yxiG (Uncharacterized protein YxiG), Bacillus subtilis

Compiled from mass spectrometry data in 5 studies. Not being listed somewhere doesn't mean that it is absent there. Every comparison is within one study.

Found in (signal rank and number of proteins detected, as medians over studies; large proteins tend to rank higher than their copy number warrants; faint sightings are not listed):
• cultured cells | rank 1100 of 1700 (4 studies, 940 to 1100)
• pellicle biofilm | rank 1700 of 2500 (1 study)

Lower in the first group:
• 75 g/L surfactin (10 min) vs untreated — Bacillus subtilis strain 168 (KM0) cells grown in mineral salt medium — 1.7x (n=3)
• 3% ethanol (60 min) vs untreated — Bacillus subtilis PY79 wild-type cells — 1.7x (n=3)
• 3% ethanol (60 min) vs untreated, in stressosome deletion strain — Bacillus subtilis PY79 cells with clean deletion of rsbRA-rsbS and all other stressosome components — 1.6x (n=3)
• 3% ethanol (60 min) vs untreated, in rsbRA/rsbS stop-codon strain — Bacillus subtilis PY79 cells with stop codons in rsbRA and rsbS and deletion of other stressosome components — 1.6x (n=3)
• 32 h vs 8 h of biofilm growth — pellicle biofilm of Bacillus subtilis NCIB 3610 — 2.3x (n=3)